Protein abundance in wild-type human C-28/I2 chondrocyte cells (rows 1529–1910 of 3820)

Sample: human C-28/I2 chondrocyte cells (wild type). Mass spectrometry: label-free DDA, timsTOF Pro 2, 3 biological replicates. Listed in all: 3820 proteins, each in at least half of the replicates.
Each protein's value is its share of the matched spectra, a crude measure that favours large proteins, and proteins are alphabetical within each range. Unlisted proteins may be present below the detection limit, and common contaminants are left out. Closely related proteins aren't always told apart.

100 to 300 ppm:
- AAR2 – Protein AAR2 homolog
- ABCF2 – ATP-binding cassette sub-family F member 2
- ACACA – Acetyl-CoA carboxylase 1
- ACADM – Medium-chain specific acyl-CoA dehydrogenase, mitochondrial
- ACOX1 – Peroxisomal acyl-coenzyme A oxidase 1
- ADGRE5 – Adhesion G protein-coupled receptor E5
- ADSS2 – Adenylosuccinate synthetase isozyme 2
- AFG3L2 – Mitochondrial inner membrane m-AAA protease component AFG3L2
- AHCYL1 – S-adenosylhomocysteine hydrolase-like protein 1
- AIP – AH receptor-interacting protein
- AKT1 – RAC-alpha serine/threonine-protein kinase
- ALDOC – Fructose-bisphosphate aldolase C
- ALG5 – Dolichyl-phosphate beta-glucosyltransferase
- ANKHD1 – Ankyrin repeat and KH domain-containing protein 1
- ANXA4 – Annexin A4
- AP3B1 – AP-3 complex subunit beta-1
- APRT – Adenine phosphoribosyltransferase
- ARF6 – ADP-ribosylation factor 6
- ARHGEF1 – Rho guanine nucleotide exchange factor 1
- ARID1A – AT-rich interactive domain-containing protein 1A
- ARL8B – ADP-ribosylation factor-like protein 8B
- ARPC5 – Actin-related protein 2/3 complex subunit 5
- ASAP1 – Arf-GAP with SH3 domain, ANK repeat and PH domain-containing protein 1
- ASCC3 – Activating signal cointegrator 1 complex subunit 3
- ATOX1 – Copper transport protein ATOX1
- ATP2C1 – Calcium-transporting ATPase type 2C member 1
- ATP5MF – ATP synthase F(0) complex subunit f, mitochondrial
- ATP5MK – ATP synthase F(0) complex subunit k, mitochondrial
- ATP6V1C1 – V-type proton ATPase subunit C 1
- BAG2 – BAG family molecular chaperone regulator 2
- BAX – Apoptosis regulator BAX
- BMS1 – Ribosome biogenesis protein BMS1 homolog
- BUD31 – Protein BUD31 homolog
- CARM1 – Histone-arginine methyltransferase CARM1
- CAST – Calpastatin
- CD109 – CD109 antigen
- CD2AP – CD2-associated protein
- CD40 – Tumor necrosis factor receptor superfamily member 5
- CD9 – CD9 antigen
- CDC40 – Pre-mRNA-processing factor 17
- CDKN2AIP – CDKN2A-interacting protein
- CIAPIN1 – Anamorsin
- CIP2A – Protein CIP2A
- CLPX – ATP-dependent clpX-like chaperone, mitochondrial
- CMAS – N-acylneuraminate cytidylyltransferase
- COPG2 – Coatomer subunit gamma-2
- COPS3 – COP9 signalosome complex subunit 3
- COPS5 – COP9 signalosome complex subunit 5
- COPZ1 – Coatomer subunit zeta-1
- CPSF2 – Cleavage and polyadenylation specificity factor subunit 2
- CPT1A – Carnitine O-palmitoyltransferase 1, liver isoform
- CRK – Adapter molecule crk
- CRKL – Crk-like protein
- CSNK1A1 – Casein kinase I isoform alpha
- CSTF3 – Cleavage stimulation factor subunit 3
- CTBP2 – C-terminal-binding protein 2
- CTR9 – RNA polymerase-associated protein CTR9 homolog
- CWC15 – Spliceosome-associated protein CWC15 homolog
- CYP51A1 – Lanosterol 14-alpha demethylase
- DAG1 – Dystroglycan 1
- DDX50 – ATP-dependent RNA helicase DDX50
- DERA – Deoxyribose-phosphate aldolase
- DIDO1 – Death-inducer obliterator 1
- DIP2B – Disco-interacting protein 2 homolog B
- DNAJA3 – DnaJ homolog subfamily A member 3, mitochondrial
- DNAJC5 – DnaJ homolog subfamily C member 5
- EDC3 – Enhancer of mRNA-decapping protein 3
- EGFR – Epidermal growth factor receptor
- EIF1B/EIF1 – Eukaryotic translation initiation factor 1b
- EIF4E – Eukaryotic translation initiation factor 4E
- ELOC – Elongin-C
- EPN1 – Epsin-1
- EPS8L2 – Epidermal growth factor receptor kinase substrate 8-like protein 2
- ERLIN1 – Erlin-1
- ERLIN2 – Erlin-2
- EXOC4 – Exocyst complex component 4
- EXOSC7 – Exosome complex component RRP42
- FAM114A1 – Protein NOXP20
- FAU – Ubiquitin-like FUBI-ribosomal protein eS30 fusion protein
- FBLIM1 – Filamin-binding LIM protein 1
- FKBP15 – FK506-binding protein 15
- FKBP2 – Peptidyl-prolyl cis-trans isomerase FKBP2
- FTO – Alpha-ketoglutarate-dependent dioxygenase FTO
- FTSJ3 – pre-rRNA 2'-O-ribose RNA methyltransferase FTSJ3
- GALE – UDP-glucose 4-epimerase
- GAR1 – H/ACA ribonucleoprotein complex subunit 1
- GFRA1 – GDNF family receptor alpha-1
- GNB4 – Guanine nucleotide-binding protein subunit beta-4
- GNPNAT1 – Glucosamine 6-phosphate N-acetyltransferase
- GOLGA2 – Golgin subfamily A member 2
- GOLGA3 – Golgin subfamily A member 3
- GOLIM4 – Golgi integral membrane protein 4
- GORASP2 – Golgi reassembly-stacking protein 2
- GPC4 – Glypican-4
- GPD2 – Glycerol-3-phosphate dehydrogenase, mitochondrial
- GRSF1 – G-rich sequence factor 1
- GSTK1 – Glutathione S-transferase kappa 1
- GTF2F2 – General transcription factor IIF subunit 2
- GTF3C1 – General transcription factor 3C polypeptide 1
- GTF3C5 – General transcription factor 3C polypeptide 5
- GTPBP1 – GTP-binding protein 1
- H3-7 – Histone H3-7
- HECTD1 – E3 ubiquitin-protein ligase HECTD1
- HELLS – Lymphoid-specific helicase
- HIBCH – 3-hydroxyisobutyryl-CoA hydrolase, mitochondrial
- HMCES – Abasic site processing protein HMCES
- HNRNPLL – Heterogeneous nuclear ribonucleoprotein L-like
- HSPA2 – Heat shock-related 70 kDa protein 2
- IDH3G – Isocitrate dehydrogenase [NAD] subunit gamma, mitochondrial
- IGF2R – Cation-independent mannose-6-phosphate receptor
- IKBIP – Inhibitor of nuclear factor kappa-B kinase-interacting protein
- ILKAP – Integrin-linked kinase-associated serine/threonine phosphatase 2C
- ILVBL – 2-hydroxyacyl-CoA lyase 2
- INTS3 – Integrator complex subunit 3
- IRF2BP2 – Interferon regulatory factor 2-binding protein 2
- KDM3B – Lysine-specific demethylase 3B
- KGD4 – Alpha-ketoglutarate dehydrogenase component 4
- KIFBP – KIF-binding protein
- KNTC1 – Kinetochore-associated protein 1
- KPNA3 – Importin subunit alpha-4
- LACTB – Serine beta-lactamase-like protein LACTB, mitochondrial
- LAMC1 – Laminin subunit gamma-1
- LAMP2 – Lysosome-associated membrane glycoprotein 2
- LARP4 – La-related protein 4
- LARS2 – Leucine--tRNA ligase, mitochondrial
- LAS1L – Ribosomal biogenesis protein LAS1L
- LGALS3 – Galectin-3
- LMF2 – Lipase maturation factor 2
- LRPAP1 – Alpha-2-macroglobulin receptor-associated protein
- LSM2 – U6 snRNA-associated Sm-like protein LSm2
- LSM4 – U6 snRNA-associated Sm-like protein LSm4
- MAP2K2 – Dual specificity mitogen-activated protein kinase kinase 2
- MAP4K4 – Mitogen-activated protein kinase kinase kinase kinase 4
- MDN1 – Midasin
- METTL1 – tRNA (guanine-N(7)-)-methyltransferase
- MGMT – Methylated-DNA--protein-cysteine methyltransferase
- MLEC – Malectin
- MOB1B/MOB1A – MOB kinase activator 1B
- MPHOSPH10 – U3 small nucleolar ribonucleoprotein protein MPP10
- MRPL11 – Large ribosomal subunit protein uL11m
- MRPL15 – Large ribosomal subunit protein uL15m
- MRPL3 – Large ribosomal subunit protein uL3m
- MRPL37 – Large ribosomal subunit protein mL37
- MRPL4 – Large ribosomal subunit protein uL4m
- MRPL46 – Large ribosomal subunit protein mL46
- MRPS25 – Small ribosomal subunit protein mS25
- MRPS7 – Small ribosomal subunit protein uS7m
- MRRF – Ribosome-recycling factor, mitochondrial
- MTX1 – Metaxin-1
- MYDGF – Myeloid-derived growth factor
- NAA25 – N-alpha-acetyltransferase 25, NatB auxiliary subunit
- NAXE – NAD(P)H-hydrate epimerase
- NCAPG2 – Condensin-2 complex subunit G2
- NDRG3 – Protein NDRG3
- NDUFB6 – NADH dehydrogenase [ubiquinone] 1 beta subcomplex subunit 6
- NELFE – Negative elongation factor E
- NIP7 – 60S ribosome subunit biogenesis protein NIP7 homolog
- NIPSNAP1 – Protein NipSnap homolog 1
- NIPSNAP2 – Protein NipSnap homolog 2
- NOC2L – Nucleolar complex protein 2 homolog
- NOL6 – Nucleolar protein 6
- NOL9 – Polynucleotide 5'-hydroxyl-kinase NOL9
- NT5DC1 – 5'-nucleotidase domain-containing protein 1
- NUCKS1 – Nuclear ubiquitous casein and cyclin-dependent kinase substrate 1
- NUDT19 – Acyl-coenzyme A diphosphatase NUDT19
- NUP35 – Nucleoporin NUP35
- NUP37 – Nucleoporin Nup37
- NUP85 – Nuclear pore complex protein Nup85
- NUP88 – Nuclear pore complex protein Nup88
- OGA – Protein O-GlcNAcase
- OXSR1 – Serine/threonine-protein kinase OSR1
- PAF1 – RNA polymerase II-associated factor 1 homolog
- PAIP1 – Polyadenylate-binding protein-interacting protein 1
- PARN – Poly(A)-specific ribonuclease PARN
- PARVA – Alpha-parvin
- PBDC1 – Protein PBDC1
- PBXIP1 – Pre-B-cell leukemia transcription factor-interacting protein 1
- PCYT1A – Choline-phosphate cytidylyltransferase A
- PDXDC1 – Pyridoxal-dependent decarboxylase domain-containing protein 1
- PFN2 – Profilin-2
- PGAM5 – Serine/threonine-protein phosphatase PGAM5, mitochondrial
- PGM3 – Phosphoacetylglucosamine mutase
- PGRMC2 – Membrane-associated progesterone receptor component 2
- PHF5A – PHD finger-like domain-containing protein 5A
- PHPT1 – 14 kDa phosphohistidine phosphatase
- PIN1 – Peptidyl-prolyl cis-trans isomerase NIMA-interacting 1
- PITPNA – Phosphatidylinositol transfer protein alpha isoform
- PLCB3 – 1-phosphatidylinositol 4,5-bisphosphate phosphodiesterase beta-3
- PLPBP – Pyridoxal phosphate homeostasis protein
- PNPO – Pyridoxine-5'-phosphate oxidase
- POGZ – Pogo transposable element with ZNF domain
- POLDIP2 – Polymerase delta-interacting protein 2
- POLDIP3 – Polymerase delta-interacting protein 3
- POR – NADPH--cytochrome P450 reductase
- PPIL1 – Peptidyl-prolyl cis-trans isomerase-like 1
- PPIL2 – RING-type E3 ubiquitin-protein ligase PPIL2
- PPP2R2A – Serine/threonine-protein phosphatase 2A 55 kDa regulatory subunit B alpha isoform
- PPP4R2 – Serine/threonine-protein phosphatase 4 regulatory subunit 2
- PPP5C – Serine/threonine-protein phosphatase 5
- PRCP – Lysosomal Pro-X carboxypeptidase
- PRIM2 – DNA primase large subunit
- PRKAR2A – cAMP-dependent protein kinase type II-alpha regulatory subunit
- PRKRA – Interferon-inducible double-stranded RNA-dependent protein kinase activator A
- PRPSAP1 – Phosphoribosyl pyrophosphate synthase-associated protein 1
- PRRC1 – Protein PRRC1
- PSMB6 – Proteasome subunit beta type-6
- PSMD8 – 26S proteasome non-ATPase regulatory subunit 8
- PTGR1 – Prostaglandin reductase 1
- PTPA – Serine/threonine-protein phosphatase 2A activator
- PWP2 – Periodic tryptophan protein 2 homolog
- PXN – Paxillin
- PYCR1 – Pyrroline-5-carboxylate reductase 1, mitochondrial
- RAB13 – Ras-related protein Rab-13
- RAB35 – Ras-related protein Rab-35
- RAB3GAP1 – Rab3 GTPase-activating protein catalytic subunit
- RANBP3 – Ran-binding protein 3
- RB1 – Retinoblastoma-associated protein
- RBM12B – RNA-binding protein 12B
- RBM15 – RNA-binding protein 15
- REEP5 – Receptor expression-enhancing protein 5
- RIC8A – Chaperone Ric-8A
- RING1 – E3 ubiquitin-protein ligase RING1
- RNMT – mRNA cap guanine-N(7) methyltransferase
- ROCK2 – Rho-associated protein kinase 2
- ROMO1 – Reactive oxygen species modulator 1
- RPA2 – Replication protein A 32 kDa subunit
- RPAP3 – RNA polymerase II-associated protein 3
- RPF2 – Ribosome production factor 2 homolog
- RPL29 – Large ribosomal subunit protein eL29
- RRAS – Ras-related protein R-Ras
- SAMM50 – Sorting and assembly machinery component 50 homolog
- SAR1B – Small COPII coat GTPase SAR1B
- SCAMP3 – Secretory carrier-associated membrane protein 3
- SCCPDH – Saccharopine dehydrogenase-like oxidoreductase
- SCO1 – Protein SCO1 homolog, mitochondrial
- SCRN1 – Secernin-1
- SCYL1 – N-terminal kinase-like protein
- SEC11A – Signal peptidase complex catalytic subunit SEC11A
- SEC23B – Protein transport protein Sec23B
- SEC24B – Protein transport protein Sec24B
- SEC62 – Translocation protein SEC62
- SENP3 – Sentrin-specific protease 3
- SETD3 – Actin-histidine N-methyltransferase
- SF3B6 – Splicing factor 3B subunit 6
- SH3GLB2 – Endophilin-B2
- SKP1 – S-phase kinase-associated protein 1
- SLC16A3 – Monocarboxylate transporter 4
- SLC4A1AP – Kanadaptin
- SLTM – SAFB-like transcription modulator
- SMARCB1 – SWI/SNF-related matrix-associated actin-dependent regulator of chromatin subfamily B member 1
- SMARCD2 – SWI/SNF-related matrix-associated actin-dependent regulator of chromatin subfamily D member 2
- SMCHD1 – Structural maintenance of chromosomes flexible hinge domain-containing protein 1
- SNRPB2 – U2 small nuclear ribonucleoprotein B''
- SNRPC – U1 small nuclear ribonucleoprotein C
- SNX1 – Sorting nexin-1
- SNX2 – Sorting nexin-2
- SNX9 – Sorting nexin-9
- SPAG9 – C-Jun-amino-terminal kinase-interacting protein 4
- SPATS2L – SPATS2-like protein
- SPTLC1 – Serine palmitoyltransferase 1
- SRM – Spermidine synthase
- SRSF5 – Serine/arginine-rich splicing factor 5
- STAM – Signal transducing adapter molecule 1
- STK24 – Serine/threonine-protein kinase 24
- STX5 – Syntaxin-5
- SUCLG2 – Succinate--CoA ligase [GDP-forming] subunit beta, mitochondrial
- SUMO2 – Small ubiquitin-related modifier 2
- TACO1 – Translational activator of cytochrome c oxidase 1
- TAPBP – Tapasin
- TAX1BP3 – Tax1-binding protein 3
- THOC6 – THO complex subunit 6
- THOP1 – Thimet oligopeptidase
- TIA1 – Cytotoxic granule associated RNA binding protein TIA1
- TIMM23 – Mitochondrial import inner membrane translocase subunit Tim23
- TIPRL – TIP41-like protein
- TK1 – Thymidine kinase, cytosolic
- TM9SF4 – Transmembrane 9 superfamily member 4
- TMED2 – Transmembrane emp24 domain-containing protein 2
- TMEM33 – Transmembrane protein 33
- TRA2A – Transformer-2 protein homolog alpha
- TRIP6 – Thyroid receptor-interacting protein 6
- TRMT112 – Multifunctional methyltransferase subunit TRM112-like protein
- TRMT6 – tRNA (adenine(58)-N(1))-methyltransferase non-catalytic subunit TRM6
- TRMT61A – tRNA (adenine(58)-N(1))-methyltransferase catalytic subunit TRMT61A
- TRRAP – Transformation/transcription domain-associated protein
- TTC1 – Tetratricopeptide repeat protein 1
- TUBB2A – Tubulin beta-2A chain
- TUBGCP2 – Gamma-tubulin complex component 2
- UACA – Uveal autoantigen with coiled-coil domains and ankyrin repeats
- UBA3 – NEDD8-activating enzyme E1 catalytic subunit
- UBE2O – (E3-independent) E2 ubiquitin-conjugating enzyme
- UBE2S – Ubiquitin-conjugating enzyme E2 S
- UBE2Z – Ubiquitin-conjugating enzyme E2 Z
- UCK2 – Uridine-cytidine kinase 2
- UQCR10 – Cytochrome b-c1 complex subunit 9
- UQCRFS1 – Cytochrome b-c1 complex subunit Rieske, mitochondrial
- USP10 – Ubiquitin carboxyl-terminal hydrolase 10
- USP9X – Ubiquitin carboxyl-terminal hydrolase 9X
- UTP20 – Small subunit processome component 20 homolog
- UTP4 – U3 small nucleolar RNA-associated protein 4 homolog
- VPS29 – Vacuolar protein sorting-associated protein 29
- WAC – WW domain-containing adapter protein with coiled-coil
- WDR18 – WD repeat-containing protein 18
- WDR36 – WD repeat-containing protein 36
- WDR43 – WD repeat-containing protein 43
- WDR77 – Methylosome protein WDR77
- WFS1 – Wolframin
- WNT5A – Protein Wnt-5a
- XPOT – Exportin-T
- XRCC1 – DNA repair protein XRCC1
- YARS2 – Tyrosine--tRNA ligase, mitochondrial
- ZC3H4 – Zinc finger CCCH domain-containing protein 4
- ZMYND8 – MYND-type zinc finger-containing chromatin reader ZMYND8
- ZNF638 – Zinc finger protein 638

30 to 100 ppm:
- ADI1 – Acireductone dioxygenase
- ADK – Adenosine kinase
- AKAP8L – A-kinase anchor protein 8-like
- C11orf98 – Uncharacterized protein C11orf98
- CD151 – CD151 antigen
- CD55 – Complement decay-accelerating factor
- CD59 – CD59 glycoprotein
- CIAO1 – Probable cytosolic iron-sulfur protein assembly protein CIAO1
- CNPY2 – Protein canopy homolog 2
- COX6B1 – Cytochrome c oxidase subunit 6B1
- CSTF2 – Cleavage stimulation factor subunit 2
- CTCF – Transcriptional repressor CTCF
- CYB5B – Cytochrome b5 type B
- DDX24 – ATP-dependent RNA helicase DDX24
- DDX56 – Probable ATP-dependent RNA helicase DDX56
- DENR – Density-regulated protein
- DYNLRB1 – Dynein light chain roadblock-type 1
- EIF2B1 – Translation initiation factor eIF2B subunit alpha
- EMC2 – ER membrane protein complex subunit 2
- EXOSC4 – Exosome complex component RRP41
- EXOSC6 – Exosome complex component MTR3
- GRB2 – Growth factor receptor-bound protein 2
- HGS – Hepatocyte growth factor-regulated tyrosine kinase substrate
- ITCH – E3 ubiquitin-protein ligase Itchy homolog
- LIG1 – DNA ligase 1
- MFGE8 – Lactadherin
- MRPL19 – Large ribosomal subunit protein bL19m
- MRPS31 – Small ribosomal subunit protein mS31
- MRPS35 – Small ribosomal subunit protein mS35
- NCAPD3 – Condensin-2 complex subunit D3
- NCSTN – Nicastrin
- NDUFB9 – NADH dehydrogenase [ubiquinone] 1 beta subcomplex subunit 9
- NOC3L – Nucleolar complex protein 3 homolog
- NOP14 – Nucleolar protein 14
- NT5DC2 – 5'-nucleotidase domain-containing protein 2
- OSBPL9 – Oxysterol-binding protein-related protein 9
- PACSIN3 – Protein kinase C and casein kinase substrate in neurons protein 3
- PDXK – Pyridoxal kinase
- PGLS – 6-phosphogluconolactonase
- PGM2 – Phosphopentomutase
- PGRMC1 – Membrane-associated progesterone receptor component 1
- PLCB4 – 1-phosphatidylinositol 4,5-bisphosphate phosphodiesterase beta-4
- PRKCI – Protein kinase C iota type
- PYM1 – Partner of Y14 and mago
- RAB32 – Ras-related protein Rab-32
- RAB5B – Ras-related protein Rab-5B
- RABL6 – Rab-like protein 6
- RBBP5 – Retinoblastoma-binding protein 5
- RBM27 – RNA-binding protein 27
- RBM42 – RNA-binding protein 42
- RHOG – Rho-related GTP-binding protein RhoG
- RPRD2 – Regulation of nuclear pre-mRNA domain-containing protein 2
- RRS1 – Ribosome biogenesis regulatory protein homolog
- SEL1L – Protein sel-1 homolog 1
- SGTA – Small glutamine-rich tetratricopeptide repeat-containing protein alpha
- SLFN11 – Schlafen family member 11
- SMAD3 – Mothers against decapentaplegic homolog 3
- SNRPGP15/SNRPG – Putative small nuclear ribonucleoprotein G-like protein 15
- SRPRA – Signal recognition particle receptor subunit alpha
- TMEM165 – Putative divalent cation/proton antiporter TMEM165
- TYMS – Thymidylate synthase
- UBXN1 – UBX domain-containing protein 1
- UCHL5 – Ubiquitin carboxyl-terminal hydrolase isozyme L5
- VPS45 – Vacuolar protein sorting-associated protein 45
- WAPL – Wings apart-like protein homolog
- WDR3 – WD repeat-containing protein 3
- WTAP – Pre-mRNA-splicing regulator WTAP
- ZFPL1 – Zinc finger protein-like 1